# Venom proteome of the mountain cobra Naja fuxi from Thailand

Venom from the mountain cobra (Naja fuxi), a recently described non-spitting cobra found in the mountains of northern Thailand and southern China, was digested with trypsin and analysed by label-free data-independent LC-MS/MS. No dedicated sequence database exists for this species, so proteins were identified through homologues from other cobras and carry their names. Cobra venoms consist mainly of three-finger toxins, phospholipases A2, and smaller amounts of metalloproteinases, cysteine-rich secretory proteins and other enzymes.

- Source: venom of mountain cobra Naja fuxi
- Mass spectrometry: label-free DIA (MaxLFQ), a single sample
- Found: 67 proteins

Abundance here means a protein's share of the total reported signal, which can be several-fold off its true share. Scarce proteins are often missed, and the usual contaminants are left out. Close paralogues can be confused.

| gene or accession | name | abundance (%) |
| --- | --- | --- |
| Q6T179 | Acidic phospholipase A2 4 | 59 |
| P07525 | Cytotoxin 5 | 21 |
| P00596 | Acidic phospholipase A2 CM-II | 5 |
| P14613 | Short neurotoxin 1 | 4.8 |
| P49122 | Cytotoxin 7 | 1.4 |
| P80958 | Cobrotoxin-b | 1 |
| A4FS04 | Acidic phospholipase A2 natratoxin | 0.97 |
| Q9DEQ3 | Neurotoxin homolog NL1 | 0.94 |
| O42256 | Weak neurotoxin 6 | 0.69 |
| D3TTC2 | Zinc metalloproteinase-disintegrin-like atragin | 0.6 |
| P82463 | Muscarinic toxin-like protein 2 | 0.52 |
| P0DSN0 | Nakoroxin | 0.43 |
| O57326 | Alpha-neurotoxin NTX-3 | 0.4 |
| P14541 | Cytotoxin homolog | 0.4 |
| D6PXE8 | Zinc metalloproteinase-disintegrin-like atrase-B | 0.31 |
| P00599 | Basic phospholipase A2 1 | 0.24 |
| D5LMJ3 | Zinc metalloproteinase-disintegrin-like atrase-A | 0.22 |
| P82942 | Hemorrhagic metalloproteinase-disintegrin-like kaouthiagin | 0.22 |
| Q9I900 | Acidic phospholipase A2 D | 0.21 |
| P01427 | Short neurotoxin 1 | 0.2 |
| P0DQQ3 | Muscarinic toxin-like protein Tx-NM3-2 | 0.19 |
| P60308 | Cytotoxin SP15c | 0.18 |
| A0A8C6X9A7 | Endonuclease domain-containing 1 protein | 0.16 |
| Q9PVK7 | Zinc metalloproteinase-disintegrin-like cobrin | 0.098 |
| Q7T1K6 | Cysteine-rich venom protein natrin-1 | 0.071 |
| CTX13 | Cytotoxin 13 | 0.059 |
| Q9PSN6 | Neurotoxin 3 | 0.044 |
| P01451 | Cytotoxin 1 | 0.038 |
| P82464 | Muscarinic toxin-like protein 3 | 0.033 |
| A0A8C7E3S7 | ShKT domain-containing protein | 0.03 |
| TNFRSF11B | TNF receptor superfamily member 11b | 0.028 |
| PLAT | Plasminogen activator | 0.02 |
| A0A8C6YFU2 | C-type lectin domain-containing protein | 0.02 |
| A0A8C6XIQ9 | Uncharacterized protein | 0.02 |
| A0A2I4HXH5 | Snake venom 5'-nucleotidase | 0.018 |
| P01452 | Cytotoxin 4 | 0.017 |
| LTF | Lactotransferrin | 0.015 |
| E3P6P4 | Cystatin | 0.013 |
| P84808 | Cysteine-rich venom protein kaouthin-2 | 0.012 |
| A0A8C7E3Y2 | Anaphylatoxin-like domain-containing protein | 0.011 |
| C0HM08 | Alpha-elapitoxin-Nn2a | 0.01 |
| Q91132 | Cobra venom factor | 0.01 |
| IGFBP3 | Insulin-like growth factor-binding protein 3 | 0.0093 |
| A0A8C6Y6V0 | Acetylcholinesterase | 0.0085 |
| A0A8C6XIZ9 | Uncharacterized protein | 0.0068 |
| P01440 | Cytotoxin 2 | 0.0051 |
| A0A8C6V9N4 | L-amino-acid oxidase | 0.0044 |
| P01400 | Weak toxin S4C11 | 0.0039 |
| A0A8C6X8U0 | Albumin domain-containing protein | 0.0039 |
| A0A8C6Y4D9 | Phospholipase B-like | 0.0036 |
| P61898 | Venom nerve growth factor | 0.0034 |
| A0A8C6XLI6 | Uncharacterized protein | 0.0031 |
| A0A8C6VC33 | B30.2/SPRY domain-containing protein | 0.0028 |
| A0A8C6XFV7 | Ribonuclease T2 | 0.0026 |
| A0A8C7E0P1 | phospholipase A2 | 0.0025 |
| P60045 | Acidic phospholipase A2 3 | 0.0025 |
| Q10749 | Snake venom metalloproteinase-disintegrin-like mocarhagin | 0.0023 |
| Q98962 | Cytotoxin 3d | 0.0013 |
| P60043 | Basic phospholipase A2 1 | 0.0013 |
| A0A8C6XNK2 | Granulin precursor | 0.0012 |
| P25679 | Weak toxin CM-9a | 0.0011 |
| P29179 | Weak neurotoxin 5 | 0.0011 |
| A0A8C6XXH3 | Uncharacterized protein | 0.00099 |
| VEGFC | Vascular endothelial growth factor C | 0.00068 |
| E2ITZ3 | Alpha-elapitoxin-Na1a | 0.00042 |
| A0A8C6Y9T7 | Multiple inositol polyphosphate phosphatase 1 | 0.00025 |
| PPT1 | Palmitoyl-protein thioesterase 1 | 0.000055 |

Phospholipases A2 and the cytotoxin class of three-finger toxins lead, with short neurotoxins such as short neurotoxin 1 and cobrotoxin-b following. Several snake venom metalloproteinase-disintegrins, including atragin, atrase-A and -B and kaouthiagin, appear among the twenty most intense proteins, relevant to local tissue damage.